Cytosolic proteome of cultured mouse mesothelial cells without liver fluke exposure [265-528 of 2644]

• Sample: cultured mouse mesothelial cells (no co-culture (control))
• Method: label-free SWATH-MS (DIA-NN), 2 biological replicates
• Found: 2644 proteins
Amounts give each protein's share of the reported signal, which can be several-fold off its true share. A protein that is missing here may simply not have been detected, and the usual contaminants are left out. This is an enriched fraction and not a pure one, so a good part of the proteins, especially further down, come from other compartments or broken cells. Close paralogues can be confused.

symbol,name,share (%)
Gart,Trifunctional purine biosynthetic protein adenosine-3,0.07
Cndp2,Cytosolic non-specific dipeptidase,0.07
Pafah1b1,Platelet-activating factor acetylhydrolase IB subunit beta,0.069
Psmb6,Proteasome subunit beta type-6,0.068
Nsfl1c,NSFL1 cofactor p47,0.068
Vat1,Synaptic vesicle membrane protein VAT-1 homolog,0.068
Sri,Sorcin,0.068
Psmd13,26S proteasome non-ATPase regulatory subunit 13,0.068
Psmd14,26S proteasome non-ATPase regulatory subunit 14,0.067
Rps17,Small ribosomal subunit protein eS17,0.067
Scp2,Sterol carrier protein 2,0.066
Ywhaq,14-3-3 protein theta,0.066
Psmd12,26S proteasome non-ATPase regulatory subunit 12,0.066
Paics,Bifunctional phosphoribosylaminoimidazole carboxylase/phosphoribosylaminoimidazole succinocarboxamide synthetase,0.066
Arpc4,Actin-related protein 2/3 complex subunit 4,0.065
Lap3,Cytosol aminopeptidase,0.065
Dnajc11,DnaJ homolog subfamily C member 11,0.064
Txndc12,Thioredoxin domain-containing protein 12,0.064
Dbi,Acyl-CoA-binding protein,0.064
Rps29,Small ribosomal subunit protein uS14,0.064
Psmb7,Proteasome subunit beta type-7,0.063
transcript=maker-scaffold10x_841_pilon-snap-gene-0.63-mRNA-1,,0.063
transcript=maker-scaffold10x_311_pilon-augustus-gene-0.72-mRNA-1,,0.063
Dhrs7,Dehydrogenase/reductase SDR family member 7,0.063
Fabp4,"Fatty acid-binding protein, adipocyte",0.063
Ybx1,Y-box-binding protein 1,0.063
Sord,Sorbitol dehydrogenase,0.062
transcript=maker-scaffold10x_851_pilon-snap-gene-0.39-mRNA-1,,0.062
Sumo2,Small ubiquitin-related modifier 2,0.062
transcript=maker-scaffold10x_75_pilon-snap-gene-0.113-mRNA-1,,0.062
Mtap,S-methyl-5'-thioadenosine phosphorylase,0.061
Ipo7,Importin-7,0.06
Serpinb6,Serpin B6,0.059
Ptma,Prothymosin alpha,0.059
Eif3b,Eukaryotic translation initiation factor 3 subunit B,0.059
Nedd8,Ubiquitin-like protein NEDD8,0.059
Pfas,Phosphoribosylformylglycinamidine synthase,0.059
Anp32b,Acidic leucine-rich nuclear phosphoprotein 32 family member B,0.059
Actn1,Alpha-actinin-1,0.059
Rpl39,Large ribosomal subunit protein eL39,0.058
Ppp2r1a,Serine/threonine-protein phosphatase 2A 65 kDa regulatory subunit A alpha isoform,0.058
Psma3,Proteasome subunit alpha type-3,0.057
Eif2s2,Eukaryotic translation initiation factor 2 subunit 2,0.057
Snx3,Sorting nexin-3,0.057
Psme3,Proteasome activator complex subunit 3,0.057
Hnrnpf,Heterogeneous nuclear ribonucleoprotein F,0.056
Tpm2,Tropomyosin beta chain,0.056
Calu,Calumenin,0.056
Hnrnpa2b1,Heterogeneous nuclear ribonucleoproteins A2/B1,0.055
Psmb2,Proteasome subunit beta type-2,0.055
transcript=maker-scaffold10x_720_pilon-snap-gene-0.15-mRNA-1,,0.055
Mthfd1,"C-1-tetrahydrofolate synthase, cytoplasmic",0.055
Psmd11,26S proteasome non-ATPase regulatory subunit 11,0.055
Rpl29,Large ribosomal subunit protein eL29,0.054
G6pdx,Glucose-6-phosphate 1-dehydrogenase X,0.053
Arl3,ADP-ribosylation factor-like protein 3,0.053
Hyou1,Hypoxia up-regulated protein 1,0.053
Stmn1,Stathmin,0.053
Rps27l,Small ribosomal subunit protein eS27-like,0.053
Psma5,Proteasome subunit alpha type-5,0.052
Capzb,F-actin-capping protein subunit beta,0.052
Csnk2b,Casein kinase II subunit beta,0.052
Eprs1,Bifunctional glutamate/proline--tRNA ligase,0.051
Lasp1,LIM and SH3 domain protein 1,0.051
Ezr,Ezrin,0.051
Psmc1,26S proteasome regulatory subunit 4,0.051
Psmb3,Proteasome subunit beta type-3,0.051
Anp32a,Acidic leucine-rich nuclear phosphoprotein 32 family member A,0.05
Mif,Macrophage migration inhibitory factor,0.05
Dars1,"Aspartate--tRNA ligase, cytoplasmic",0.05
Prkar1a,cAMP-dependent protein kinase type I-alpha regulatory subunit,0.05
Eif3a,Eukaryotic translation initiation factor 3 subunit A,0.05
Plec,Plectin,0.049
Hspd1,"60 kDa heat shock protein, mitochondrial",0.049
Chmp4b,Charged multivesicular body protein 4b,0.049
Serpinh1,Serpin H1,0.049
Rhoa,Transforming protein RhoA,0.048
Naca,"Nascent polypeptide-associated complex subunit alpha, muscle-specific form",0.048
Hsph1,Heat shock protein 105 kDa,0.048
Tmlhe,"Trimethyllysine dioxygenase, mitochondrial",0.047
Rab11b/Rab11a,Ras-related protein Rab-11B,0.047
Prps1l1,ribose-phosphate diphosphokinase,0.046
Hnrnpc,Heterogeneous nuclear ribonucleoproteins C1/C2,0.046
Psma6,Proteasome subunit alpha type-6,0.046
Myh9,Myosin-9,0.046
Gars1,Glycine--tRNA ligase,0.046
Arpc3,Actin-related protein 2/3 complex subunit 3,0.045
Igtp,Immunity-related GTPase family M protein 3,0.045
Rpl32,Large ribosomal subunit protein eL32,0.045
Erp44,Endoplasmic reticulum resident protein 44,0.045
Psmb4,Proteasome subunit beta type-4,0.045
Abce1,ATP-binding cassette sub-family E member 1,0.045
Pdia6,Protein disulfide-isomerase A6,0.044
Srsf1,Serine/arginine-rich splicing factor 1,0.044
Psme1,Proteasome activator complex subunit 1,0.044
Cttn,Src substrate cortactin,0.044
Ube2d3,Ubiquitin-conjugating enzyme E2 D3,0.044
Bzw2,eIF5-mimic protein 1,0.044
Psmd6,26S proteasome non-ATPase regulatory subunit 6,0.043
Map1lc3a/Map1lc3b,Microtubule-associated protein 1 light chain 3 alpha,0.043
Hnrnpab,Heterogeneous nuclear ribonucleoprotein A/B,0.043
Abcf1,ATP-binding cassette sub-family F member 1,0.043
Arpc5,Actin-related protein 2/3 complex subunit 5,0.042
Ola1,Obg-like ATPase 1,0.042
Naa15,"N-alpha-acetyltransferase 15, NatA auxiliary subunit",0.042
Flnc,Filamin-C,0.042
Flna,Filamin-A,0.042
Map6,Microtubule-associated protein 6,0.041
Elob,Elongin-B,0.041
Mcm3,DNA replication licensing factor MCM3,0.041
Ttll12,Tubulin--tyrosine ligase-like protein 12,0.041
Cad,Multifunctional protein CAD,0.041
Eif4e,Eukaryotic translation initiation factor 4E,0.041
Aprt,Adenine phosphoribosyltransferase,0.041
Pcbp1,Poly(rC)-binding protein 1,0.041
Pgm2,Phosphopentomutase,0.041
Mthfd1l,"Monofunctional C1-tetrahydrofolate synthase, mitochondrial",0.04
Pcbp2,Poly(rC)-binding protein 2,0.04
Npm3,Nucleoplasmin-3,0.04
Eif4a3,Eukaryotic initiation factor 4A-III,0.04
transcript=maker-scaffold10x_318_pilon-snap-gene-0.95-mRNA-1,,0.04
Rdx,Radixin,0.04
Fkbp9,Peptidyl-prolyl cis-trans isomerase FKBP9,0.04
Prmt1,Protein arginine N-methyltransferase 1,0.04
Elp1,Elongator complex protein 1,0.04
Eif3d,Eukaryotic translation initiation factor 3 subunit D,0.04
Capg,Macrophage-capping protein,0.04
Cmpk1,UMP-CMP kinase,0.039
Ube2i,SUMO-conjugating enzyme UBC9,0.038
Lrpap1,Alpha-2-macroglobulin receptor-associated protein,0.038
Xpo1,Exportin-1,0.038
Vcl,Vinculin,0.038
Iars1,"Isoleucine--tRNA ligase, cytoplasmic",0.038
Hdlbp,Vigilin,0.038
Sumo1,Small ubiquitin-related modifier 1,0.038
Tars1,"Threonine--tRNA ligase 1, cytoplasmic",0.038
Eif3e,Eukaryotic translation initiation factor 3 subunit E,0.038
Psma2,Proteasome subunit alpha type-2,0.037
Rbbp7,Histone-binding protein RBBP7,0.037
Slc25a5,ADP/ATP translocase 2,0.037
Cdc37,Hsp90 co-chaperone Cdc37,0.037
Tmsb4x,Thymosin beta-4,0.037
Pnp,Purine nucleoside phosphorylase,0.037
Hnrnpa1,Heterogeneous nuclear ribonucleoprotein A1,0.037
Rps24,Small ribosomal subunit protein eS24,0.037
Arpc2,Actin-related protein 2/3 complex subunit 2,0.037
Cdv3,Protein CDV3,0.036
Bzw1,eIF5-mimic protein 2,0.036
Bles03,UPF0696 protein C11orf68 homolog,0.036
Ddx1,ATP-dependent RNA helicase DDX1,0.036
Tma7,Translation machinery-associated protein 7,0.036
Actr2,Actin-related protein 2,0.036
Cdk1,Cyclin-dependent kinase 1,0.036
Gspt1,Eukaryotic peptide chain release factor GTP-binding subunit ERF3A,0.036
Pdcd6,Programmed cell death protein 6,0.036
Eif4g1,Eukaryotic translation initiation factor 4 gamma 1,0.036
Phgdh,D-3-phosphoglycerate dehydrogenase,0.036
Mcm2,DNA replication licensing factor MCM2,0.036
Tubb6,Tubulin beta-6 chain,0.035
Prmt5,Protein arginine N-methyltransferase 5,0.035
Usp5,Ubiquitin carboxyl-terminal hydrolase 5,0.035
Gpi,Glucose-6-phosphate isomerase,0.034
Psmc4,26S proteasome regulatory subunit 6B,0.034
Psmc5,26S proteasome regulatory subunit 8,0.034
Clic4,Chloride intracellular channel protein 4,0.034
Pfdn1,Prefoldin subunit 1,0.033
Pdia4,Protein disulfide-isomerase A4,0.033
Prkcsh,Glucosidase 2 subunit beta,0.033
Rcc2,Protein RCC2,0.033
Gss,Glutathione synthetase,0.033
Capza2,F-actin-capping protein subunit alpha-2,0.033
Sec63,Translocation protein SEC63 homolog,0.033
Eif3g,Eukaryotic translation initiation factor 3 subunit G,0.033
Nap1l1,Nucleosome assembly protein 1-like 1,0.033
Psmb5,Proteasome subunit beta type-5,0.033
Cand1,Cullin-associated NEDD8-dissociated protein 1,0.033
Nme2,Nucleoside diphosphate kinase B,0.033
Ufd1,Ubiquitin recognition factor in ER-associated degradation protein 1,0.033
Pitpna,Phosphatidylinositol transfer protein alpha isoform,0.032
Actr3,Actin-related protein 3,0.032
Srsf6,Serine/arginine-rich splicing factor 6,0.032
Hnrnpd,Heterogeneous nuclear ribonucleoprotein D0,0.032
Nedd4l,E3 ubiquitin-protein ligase NEDD4-like,0.032
transcript=maker-scaffold10x_172_pilon-snap-gene-0.73-mRNA-1,,0.031
Ywhab,14-3-3 protein beta/alpha,0.031
Magoh/Magohb,Protein mago nashi homolog,0.031
transcript=maker-scaffold10x_2005_pilon-augustus-gene-0.57-mRNA-1,,0.031
Eif3i,Eukaryotic translation initiation factor 3 subunit I,0.031
Cycs,"Cytochrome c, somatic",0.031
Txnl1,Thioredoxin-like protein 1,0.031
transcript=augustus_masked-scaffold10x_269_pilon-processed-gene-0.18-mRNA-1,,0.031
Rsu1,Ras suppressor protein 1,0.03
Srxn1,Sulfiredoxin-1,0.03
Dstn,Destrin,0.03
Dnajc7,DnaJ homolog subfamily C member 7,0.03
Pgm1,Phosphoglucomutase-1,0.03
Gspt2/Gspt1,Eukaryotic peptide chain release factor GTP-binding subunit ERF3B,0.03
Npepps,Puromycin-sensitive aminopeptidase,0.03
Hdgf,Hepatoma-derived growth factor,0.03
Alyref,THO complex subunit 4,0.03
Mapk1,Mitogen-activated protein kinase 1,0.03
Gsto1,Glutathione S-transferase omega-1,0.03
Mcm5,DNA replication licensing factor MCM5,0.03
Wdr77,Methylosome protein WDR77,0.029
Ddx39a/Ddx39b,ATP-dependent RNA helicase DDX39A,0.029
Ppm1g,Protein phosphatase 1G,0.029
Ube2m,NEDD8-conjugating enzyme Ubc12,0.029
Sh3bgrl3,SH3 domain-binding glutamic acid-rich-like protein 3,0.029
Gstm1,Glutathione S-transferase Mu 1,0.029
Ctps1,CTP synthase 1,0.029
Aldh1a1,Aldehyde dehydrogenase 1A1,0.029
Ganab,Neutral alpha-glucosidase AB,0.029
Pfn2,Profilin-2,0.029
Cnpy2,Protein canopy homolog 2,0.029
Ppp1ca/Ppp1cb/Ppp1cc,Serine/threonine-protein phosphatase PP1-alpha catalytic subunit,0.029
Pafah1b3,Platelet-activating factor acetylhydrolase IB subunit alpha1,0.029
Rnh1,Ribonuclease inhibitor,0.029
Gstm2,Glutathione S-transferase Mu 2,0.029
Fus,RNA-binding protein FUS,0.028
Cnn3,Calponin-3,0.028
Mcm4,DNA replication licensing factor MCM4,0.028
Glrx3,Glutaredoxin-3,0.028
Glo1,Lactoylglutathione lyase,0.028
Mcm7,DNA replication licensing factor MCM7,0.028
Tpd52l2,Tumor protein D54,0.028
Dpysl2,Dihydropyrimidinase-related protein 2,0.028
Uchl5,Ubiquitin carboxyl-terminal hydrolase isozyme L5,0.028
Rangap1,Ran GTPase-activating protein 1,0.028
G3bp2,Ras GTPase-activating protein-binding protein 2,0.028
Sod1,Superoxide dismutase [Cu-Zn],0.028
Adsl,Adenylosuccinate lyase,0.028
Cnbp,CCHC-type zinc finger nucleic acid binding protein,0.028
Ywhag,14-3-3 protein gamma,0.028
Cap1,Adenylyl cyclase-associated protein 1,0.028
Snrpe,Small nuclear ribonucleoprotein E,0.028
Hgs,Hepatocyte growth factor-regulated tyrosine kinase substrate,0.027
Naxe,NAD(P)H-hydrate epimerase,0.027
Igfbp4,Insulin-like growth factor-binding protein 4,0.027
Anxa11,Annexin A11,0.027
Ruvbl1,RuvB-like 1,0.027
Gsta3,Glutathione S-transferase A3,0.027
Gsr,"Glutathione reductase, mitochondrial",0.027
Map1b,Microtubule-associated protein 1B,0.027
Cavin1,Caveolae-associated protein 1,0.027
Snx12,Sorting nexin-12,0.027
Cacybp,Calcyclin-binding protein,0.027
Opa1,"Dynamin-like GTPase OPA1, mitochondrial",0.027
Pgls,6-phosphogluconolactonase,0.027
Prdx5,"Peroxiredoxin-5, mitochondrial",0.027
Idh1,Isocitrate dehydrogenase [NADP] cytoplasmic,0.027
Tpm3,Tropomyosin alpha-3 chain,0.027
Ddx5,Probable ATP-dependent RNA helicase DDX5,0.027
Pmm2,Phosphomannomutase 2,0.027
Lsm6,U6 snRNA-associated Sm-like protein LSm6,0.027
Pin1rt1,Peptidyl-prolyl cis-trans isomerase,0.027
Rars1,"Arginine--tRNA ligase, cytoplasmic",0.026
Trim28,Transcription intermediary factor 1-beta,0.026
Hnrnpa3,Heterogeneous nuclear ribonucleoprotein A3,0.026
Prep,Prolyl endopeptidase,0.026
Myl12b,Myosin regulatory light chain 12B,0.026
Aldh1a7/Aldh1a1,"Aldehyde dehydrogenase, cytosolic 1",0.026
Capza1,F-actin-capping protein subunit alpha-1,0.026
Ddx19a,ATP-dependent RNA helicase DDX19A,0.026
Paxbp1,PAX3- and PAX7-binding protein 1,0.026